# Homo sapiens TMCC3 Transmembrane and coiled-coil domain protein 3

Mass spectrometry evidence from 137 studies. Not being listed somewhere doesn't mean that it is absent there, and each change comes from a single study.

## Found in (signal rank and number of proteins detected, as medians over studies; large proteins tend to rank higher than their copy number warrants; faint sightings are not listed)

- lymphoma cell lines	rank 1400 of 9100 (1 study)
- pelvis bone marrow	rank 1300 of 5500 (1 study)
- vertebra bone marrow	rank 1300 of 5400 (1 study)
- ileum	rank 1200 of 3500 (1 study)
- skull bone marrow	rank 1300 of 4300 (1 study)
- skeletal muscle fibers	rank 1100 of 3200 (1 study)
- dermal microvascular endothelial cells	rank 2000 of 6500 (1 study)
- intermediate monocytes	rank 1700 of 4100 (1 study)
- monocyte-derived mature dendritic cells (Homo sapiens with Human alphaherpesvirus 1)	rank 1700 of 3900 (1 study)
- NCI-H929 cells	rank 2600 of 8500 (1 study)
- OVCAR-3 cells	rank 2700 of 8700 (2 studies, 1600 to 3800)
- NALM-6 cells	rank 2600 of 8100 (1 study)
- JJN-3 cells	rank 2700 of 8400 (1 study)
- embryoid bodies	rank 3000 of 8900 (1 study)
- bronchial epithelial cells (Homo sapiens with Severe acute respiratory syndrome coronavirus 2)	rank 2400 of 5400 (1 study)
- neutrophils	rank 1900 of 3200 (3 studies, 900 to 2000)
- SW1463 cells	rank 3100 of 8600 (1 study)
- bone marrow plasma cells	rank 1800 of 2800 (1 study)
- iPSC-derived astrocytes	rank 2900 of 6900 (2 studies, 2600 to 3200)
- mesenchymal stem cells	rank 2900 of 6800 (1 study)
- jejunal enterocytes	rank 2800 of 6200 (1 study)
- N/TERT-1 keratinocytes	rank 2900 of 6900 (1 study)
- skeletal muscle	rank 2600 of 5100 (1 study)
- blood neutrophils	rank 2300 of 3800 (5 studies, 1600 to 2600)
- monocyte-derived mature dendritic cells	rank 2300 of 3800 (1 study)
- iPSC-derived endothelial cells	rank 3000 of 6700 (1 study)
- HT-1080 cells	rank 3400 of 8200 (1 study)
- vertebra	rank 2800 of 5700 (1 study)
- TT cells	rank 3500 of 8100 (1 study)
- bronchial epithelial cells (Homo sapiens with Severe acute respiratory syndrome-related coronavirus)	rank 2900 of 5400 (1 study)
- mature monocyte-derived dendritic cells (Homo sapiens with human herpesvirus 2)	rank 2500 of 3800 (1 study)
- colon	rank 2600 of 4300 (1 study)
- NIH:OVCAR-3 cells	rank 2800 of 4900 (1 study)
- COR-L24 cells	rank 3700 of 8500 (1 study)
- EBC-1 cells	rank 2900 of 5000 (2 studies, 1800 to 3900)
- endothelial colony forming cells	rank 3700 of 8300 (1 study)
- skull	rank 2900 of 5100 (1 study)
- brain endothelial cells	rank 3900 of 8500 (1 study)
- kidney endothelial cells	rank 3900 of 8500 (1 study)
- HCT116 cells	rank 3900 of 8300 (3 studies, 3300 to 6800)
- brain microvascular endothelial cells	rank 3400 of 6500 (2 studies, 2700 to 4200)
- HUVEC	rank 3700 of 7500 (4 studies, 1800 to 6000)
- stem cell-derived islets	rank 2900 of 4700 (1 study)
- bronchial epithelial cells	rank 3200 of 5500 (1 study)
- colon mucosa	rank 3000 of 4900 (1 study)
- iPSC-derived microglia	rank 3500 of 6700 (2 studies, 2500 to 4500)
- lung endothelial cells	rank 4000 of 8500 (1 study)
- lentoid bodies	rank 4000 of 8700 (1 study)
- SU.86.86 cells	rank 3800 of 7900 (1 study)
- cardiac endothelial cells	rank 4100 of 8400 (1 study)
- peripheral blood mononuclear cells	rank 3700 of 6600 (1 study)
- aortic endothelial cells	rank 4200 of 8600 (1 study)
- AsPC-1 cells	rank 3700 of 6700 (1 study)
- liver endothelial cells	rank 4200 of 8400 (1 study)
- placenta barrier model	rank 3800 of 7000 (1 study)
- HAP1 cells	rank 3900 of 7200 (4 studies, 3100 to 5600)
- anterior lens capsule	rank 3400 of 5500 (1 study)
- pleura	rank 3400 of 5500 (1 study)
- umbilical vein endothelial cells	rank 3800 of 6700 (1 study)
- MDA-MB-231 cells	rank 4300 of 8200 (6 studies, 3000 to 5600)
- VCaP cells	rank 3800 of 6300 (2 studies, 3400 to 4200)
- KYSE-270 cells	rank 4300 of 8300 (1 study)
- LM2 cells	rank 4200 of 7400 (1 study)
- substantia nigra	rank 3600 of 5200 (1 study)
- gastric cancer cell lines	rank 4400 of 7500 (1 study)
- Merkel cell carcinoma xenograft tumor (Homo sapiens with Mus musculus)	rank 5300 of 11000 (1 study)
- LP-1 cells	rank 4600 of 8100 (1 study)
- RC-K8 cells	rank 4600 of 7800 (1 study)
- DU145 cells	rank 4100 of 6000 (1 study)
- white matter	rank 4500 of 6900 (1 study)
- PC-3 cells	rank 4900 of 8300 (2 studies, 4600 to 5200)
- BT-474 cells	rank 4800 of 7700 (2 studies, 3600 to 6000)
- HMy2.C1R cells	rank 4800 of 7700 (1 study)
- head and neck squamous cell carcinoma tumor	rank 5200 of 9200 (1 study)
- medulloblastoma	rank 4900 of 8200 (1 study)
- Huh7 cells	rank 4700 of 7400 (1 study)
- medulloblastoma tumor	rank 5000 of 8300 (1 study)
- blood outgrowth endothelial cells	rank 5000 of 8300 (1 study)
- HaCaT cells (Homo sapiens with Human alphaherpesvirus 1)	rank 4500 of 6600 (1 study)
- renal proximal tubular epithelial cells	rank 4800 of 7500 (1 study)
- HaCaT cells	rank 5100 of 8400 (3 studies, 4400 to 6200)
- ARPE-19 cells	rank 5100 of 8300 (1 study)
- renal proximal tubular epithelial cells (Homo sapiens with BK polyomavirus)	rank 4900 of 7500 (1 study)
- PSN1 cells	rank 5300 of 8900 (1 study)
- prostate cancer organoids	rank 4700 of 7100 (1 study)
- embryonic stem cells	rank 5300 of 8900 (1 study)
- HepG2 cells	rank 5200 of 8200 (1 study)
- K562 cells	rank 5200 of 8100 (1 study)
- MCF7 cells	rank 5100 of 7900 (2 studies, 4300 to 5800)
- GP2d cells	rank 4700 of 6700 (1 study)
- melanoma	rank 4900 of 7300 (1 study)
- skin organoid epidermis	rank 4900 of 7100 (1 study)
- cultured cancer cells	rank 5300 of 8300 (1 study)
- MM.1S cells	rank 5300 of 8300 (1 study)
- urothelial cells (Homo sapiens with BK polyomavirus)	rank 5200 of 7500 (1 study)
- urothelial cells	rank 5200 of 7500 (1 study)
- kidney tubular epithelial cells	rank 5800 of 9200 (1 study)
- foreskin fibroblasts	rank 5800 of 8800 (1 study)
- D283 Med cells	rank 6100 of 9600 (1 study)
- HEK293 cells	rank 6200 of 9800 (2 studies, 5800 to 6600)
- NCI-H660 cells	rank 6100 of 9500 (1 study)
- iPSC-derived macrophages	rank 6100 of 9100 (1 study)

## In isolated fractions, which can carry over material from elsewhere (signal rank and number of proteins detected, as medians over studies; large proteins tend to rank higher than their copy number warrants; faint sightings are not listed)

- HEK293T cells, REEP5-positive ER membrane vesicles	rank 810 of 3700 (1 study)
- retinal pigment epithelium, mitochondria-enriched fraction	rank 920 of 4100 (1 study)

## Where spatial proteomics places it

- endoplasmic reticulum	Flp-In 293 cells, HEK293 cells, iNeurons
- nuclear outer membrane-endoplasmic reticulum membrane network	HEK293 cells

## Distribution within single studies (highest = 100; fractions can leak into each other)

- thyroid cancer cells 100, urinary tract cancer cells 61, ovary cancer cell lines 50, upper aerodigestive tract cancer cell lines 48, down to biliary tract cancer cell lines 7
- HCC1419 cells 100, HCC1143 cells 48, HCC38 cells 48, MCF7 cells 26, down to T47D cells 17
- HCC1937 cells 100, MDA-MB-231 cells 88, SUM185PE cells 72, HCC1599 cells 71, down to HCC2157 cells 46
- embryoid bodies 100, embryonic stem cells 30, foreskin fibroblasts 27
- NALM-6 cells 100, CCRF-SB cells 83, 697 cells 76, COG-LL-356h cells 74, down to TMD5 cells 4
- HUVEC 100, iPSC-derived endothelial cells 78, induced pluripotent stem cells 5
- skull 100, vertebra 44
- fractions of HEK293T cells: REEP5-positive ER membrane vesicles 100, microsomes 19, whole 17
- fractions of HEK293T cells: SEC61b-positive ER membrane vesicles 100, microsomes 19, whole 8

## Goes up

- ITM2B knockdown vs control, in migrasomes purified from human 786-O renal carcinoma cells: 1.6x (n=3)
- CR-1-31-B (10 nM, 36 h) vs DMSO, in human A375 melanoma cells: quantified only in A375 CR-1-31-B (n=4)
- EBV infection (14 days) vs uninfected, in primary B cells isolated from human peripheral blood and cultured: 1.4x (n=3)
- EBV infection (28 days) vs uninfected, in primary B cells isolated from human peripheral blood and cultured: 2.3x (n=3)
- SARS-CoV-2 infection vs mock, both vehicle-treated, in primary normal human bronchial epithelial cells (NHBE) grown in culture: 2x (n=6)
- embryoid body differentiation vs undifferentiated stem cells, in embryoid bodies differentiated from human HS980 embryonic stem cells vs human HS980 embryonic stem cells: 3.1x (n=3)
- STIL vs FOXJ1-negative epithelium, in laser-microdissected epithelial cells from human fallopian tube lesions and high-grade serous carcinoma: 1.5x (n=8)
- chronic heat stress 39 °C for 4 days vs 37 °C, wild type, in human HEK293T cells: 1.8x (n=3)
- chronic heat stress 39 °C for 4 days vs 37 °C, Hsp90α knockout, in human HEK293T cells: 2x (n=3)
- chronic heat stress 39 °C for 4 days vs 37 °C, Hsp90β knockout, in human HEK293T cells: 2.5x (n=3)
- narciclasine (24 h) vs DMSO, in human HMC3 microglial cells: 3.7x (n=3)
- Torin2 (24 h) vs DMSO, in human HMC3 microglial cells: 3.6x (n=3)
- day 7 of neuronal induction vs undifferentiated iPSCs, in human iPSC-derived cells carrying doxycycline-inducible NGN2, cultured feeder-free: quantified only in Day 7 neurons (n=3)
- day 14 of neuronal induction vs undifferentiated iPSCs, in human iPSC-derived cells carrying doxycycline-inducible NGN2, cultured feeder-free: quantified only in Day 14 neurons (n=3)
- iPSC-derived endothelial cells (day 21) vs undifferentiated iPSCs, in human iPSC-derived endothelial cells vs human induced pluripotent stem cells: 17x (n=3)
- day 10 of neuronal differentiation vs undifferentiated iPSCs, in human KOLF2.1J iPSCs differentiated into neurons in culture: quantified only in day 10 (n=5)
- day 4 of differentiation vs day 0 iPSCs, in human Ff-I01 iPSCs differentiated into hepatocyte-like cells in 2D culture: 4.4x (n=2)
- day 7 of differentiation vs day 0 iPSCs, in human Ff-I01 iPSCs differentiated into hepatocyte-like cells in 2D culture: 8.8x (n=3)
- day 9 of differentiation vs day 0 iPSCs, in human Ff-I01 iPSCs differentiated into hepatocyte-like cells in 2D culture: 3.7x (n=3)
- day 11 of differentiation vs day 0 iPSCs, in human Ff-I01 iPSCs differentiated into hepatocyte-like cells in 2D culture: 2.6x (n=3)
- erdafitinib-resistant vs parental, in human JMSU1 bladder cancer cells: 7.3x (n=3)
- differentiation day 1 (24 h) vs proliferating myoblasts (day -1), in immortalized human KM155C25 skeletal muscle satellite cells: 1.9x (n=3)
- differentiation day 2 (48 h) vs proliferating myoblasts (day -1), in immortalized human KM155C25 skeletal muscle satellite cells: 2.2x (n=3)
- differentiation day 3 (72 h) vs proliferating myoblasts (day -1), in immortalized human KM155C25 skeletal muscle satellite cells: 2.1x (n=3)
- differentiation day 4 (96 h) vs proliferating myoblasts (day -1), in immortalized human KM155C25 skeletal muscle satellite cells: 1.9x (n=3)
- CL1-5 cell line vs CL1-0 cell line, in membrane proteins from human lung adenocarcinoma cell lines: quantified only in CL1-5 (n=3)
- day 10 vs day 1 of differentiation, with IGF1, in primary human myotubes differentiated in culture from skeletal muscle myoblasts in serum-free medium: 3x (n=4)
- EZH2 inhibitor vs DMSO, in human OCI-Ly18 diffuse large B cell lymphoma cells: 1.7x (n=4)
- DOT1L inhibitor plus EZH2 inhibitor vs DMSO, in human OCI-Ly18 diffuse large B cell lymphoma cells: 2.3x (n=4)
- RMC-7977 (168 h) vs DMSO, in human PANC-1 pancreatic cancer cells: quantified only in RASi 168 h (n=3)
- PC3 prostate cancer cells vs benign RWPE-1 cells, both in MEM, in human PC3 prostate cancer cells vs human RWPE-1 benign prostate epithelial cells: 3.2x (n=3)
- day 3 vs day 0 of neuronal induction, 2D culture, in human ReNcell neural stem cells differentiated into neurons: 1.7x (n=2)
- day 8 vs day 0 of neuronal induction, 2D culture, in human ReNcell neural stem cells differentiated into neurons: 3.3x (n=2)
- day 18 vs day 0 of neuronal induction, 2D culture, in human ReNcell neural stem cells differentiated into neurons: 3.7x (n=2)
- day 3 vs day 0 of neuronal induction, 3D culture, in human ReNcell neural stem cells differentiated into neurons: 2.5x (n=2); this study has 2 more such comparisons
- differentiation for 10 days vs undifferentiated, wild type, in human SH-SY5Y neuroblastoma cells: quantified only in WT differentiated 10 (n=3)
- hypoxia vs normoxia, both at pH 6.4, in human SW1222 colorectal cancer cells: 1.9x (n=3)
- acidic pH 6.4 vs pH 7.4, both in hypoxia, in human SW1222 colorectal cancer cells: 2.7x (n=3)
- day 90 vs day 60, in intact dorsal forebrain-enriched telencephalic organoids grown from human H9 embryonic stem cells: 1.4x (n=3)
- 2% DMSO vs N2B27 medium without DMSO, in human naive pluripotent stem cells differentiated in 2D culture toward trophectoderm: 2.8x
- 1 nM R1881 for 14 h vs DMSO, in human VCaP prostate cancer cells after 2 days in hormone-deprived medium: 3.1x (n=3)
- 1 nM R1881 for 28 h vs DMSO, in human VCaP prostate cancer cells after 2 days in hormone-deprived medium: 3x (n=3)

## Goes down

- EBV infection (4 days) vs uninfected, in primary B cells isolated from human peripheral blood and cultured: 1.4x (n=3)
- gefitinib-resistant HCC827/GR vs parental HCC827, in human HCC827 lung adenocarcinoma cells: quantified only in HCC827 parental (n=3)
- NCGC-6782 (1 µM, 24 h) vs DMSO, in human HT-1080 cells: 1.7x (n=4)
- passage 0 vs day 17 of differentiation, in human induced pluripotent stem cells differentiated into keratinocytes in culture: 1.7x (n=5)
- HSV-1 (MOI 1, 5 days) vs mock infection, in human iPSC-derived (KOLF2.1J) neurons differentiated for 21 days: 1.7x (n=3)
- LNCaP prostate cancer cells vs benign RWPE-1 cells, both in MEM, in human LNCaP prostate cancer cells vs human RWPE-1 benign prostate epithelial cells: quantified only in RWPE-1 MEM (n=3)
- palbociclib (7 days) vs DMSO, serum-free medium for the last 24 h, in human MDA-MB-231 breast cancer cells: 1.3x (n=3)

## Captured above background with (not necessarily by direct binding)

- 673A-MA probe pull-down vs DMSO no-probe control, in streptavidin pull-downs from human cells with doxycycline-induced NRAS Q61R expression after 14 days of senescence induction: 6x (n=4)

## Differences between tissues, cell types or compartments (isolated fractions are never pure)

- blood outgrowth endothelial cells vs umbilical vein endothelial cells, both untreated, in Homo sapiens: 2.3x lower (n=3)
- nucleus vs cytosol, resting cells, in Homo sapiens CD4+ T cells: 2.5x higher (n=3)
- HUVECs vs iPSCs, in Homo sapiens: 21x higher (n=3)
- KURAMOCHI vs NIHOVCAR3 cells, in Homo sapiens: 2.6x lower (n=6)
- skull vs pelvis, in Homo sapiens: 2.7x higher (n=15)

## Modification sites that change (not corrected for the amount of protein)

- S216 phosphorylation (Q9ULS5): RICTOR shRNA vs scrambled shRNA, both not irradiated, in human ACHN kidney cancer cells with RICTOR shRNA vs human ACHN kidney cancer cells with scrambled shRNA: 2.4x lower (n=4)
- S216 phosphorylation (Q9ULS5): RICTOR shRNA vs scrambled shRNA, both after ionizing irradiation, in human ACHN kidney cancer cells with RICTOR shRNA vs human ACHN kidney cancer cells with scrambled shRNA: 2.8x lower (n=4)
- S216 phosphorylation (Q9ULS5): erdafitinib-resistant vs parental, in human JMSU1 bladder cancer cells: 8.9x higher (n=3)
- S216 phosphorylation (Q9ULS5): cisplatin for 24 h vs untreated, V5 control cells, in human OVCAR5 ovarian cancer cells: 2x lower (n=4)
- S216 phosphorylation (Q9ULS5): cisplatin for 24 h vs untreated, V5-CT45 cells, in human OVCAR5 ovarian cancer cells: 2.1x lower (n=4)
- S216 phosphorylation (Q9ULS5): copanlisib plus subasumstat (24 h) vs vehicle control (24 h), in human pancreatic ductal adenocarcinoma cells: 2.3x higher (n=3)
- S216 phosphorylation (Q9ULS5): 1 day vs 0 min of differentiation, in human pluripotent stem cells differentiating into cerebral organoids: 1.4x higher (n=4)
- S216 phosphorylation (Q9ULS5): 4 days vs 0 min of differentiation, in human pluripotent stem cells differentiating into cerebral organoids: 3x higher (n=4)
- S216 phosphorylation (Q9ULS5): 8 days vs 0 min of differentiation, in human pluripotent stem cells differentiating into cerebral organoids: 4.3x higher (n=4)
- S242 phosphorylation (Q9ULS5): 10% serum (10 min) vs untreated, in human DLD-1 cells: 3.2x lower (n=4)
- S242 phosphorylation (Q9ULS5): 10% serum (10 min) vs untreated, in human HaCaT cells: 5.1x lower (n=4)
- S242 phosphorylation (Q9ULS5): z-VAD-FMK added to carfilzomib vs carfilzomib alone, in human MM.1S multiple myeloma cells: 1.9x lower (n=3)
- S242 phosphorylation (Q9ULS5): copanlisib plus subasumstat (24 h) vs vehicle control (24 h), in human pancreatic ductal adenocarcinoma cells: 2.7x higher (n=3)
- S242 phosphorylation (Q9ULS5): 4 days vs 0 min of differentiation, in human pluripotent stem cells differentiating into cerebral organoids: 2.1x higher (n=4)
- S242 phosphorylation (Q9ULS5): 8 days vs 0 min of differentiation, in human pluripotent stem cells differentiating into cerebral organoids: 3.5x higher (n=4)
- S4 phosphorylation (Q9ULS5): VEGFA (15 min) vs untreated, in human coronary artery endothelial cells in culture: 1.8x lower (n=4)
- S4 phosphorylation (Q9ULS5): 10% serum (10 min) vs untreated, in human DLD-1 cells: 1.7x lower (n=4)
- S46 phosphorylation (Q9ULS5): MRTX1257 (24 h) vs DMSO, in human SW837 colorectal cancer cells: 1.4x higher (n=4)
- S46 phosphorylation (Q9ULS5): MRTX1257 (72 h) vs DMSO, in human SW837 colorectal cancer cells: 2.3x higher (n=4)
- T194 phosphorylation (Q9ULS5): 10% serum (10 min) vs untreated, in human HaCaT cells: 5.8x lower (n=4)
- T244 phosphorylation (Q9ULS5): 4 days vs 0 min of differentiation, in human pluripotent stem cells differentiating into cerebral organoids: 2.3x higher (n=4)
- T244 phosphorylation (Q9ULS5): 8 days vs 0 min of differentiation, in human pluripotent stem cells differentiating into cerebral organoids: 3.2x higher (n=4)
- T244 phosphorylation (Q9ULS5): MRTX1257 (24 h) vs DMSO, in human SW837 colorectal cancer cells: 1.5x higher (n=4)
- T48 phosphorylation (Q9ULS5): 4 days vs 0 min of differentiation, in human pluripotent stem cells differentiating into cerebral organoids: 3.5x higher (n=4)
- T48 phosphorylation (Q9ULS5): 8 days vs 0 min of differentiation, in human pluripotent stem cells differentiating into cerebral organoids: 6.5x higher (n=4)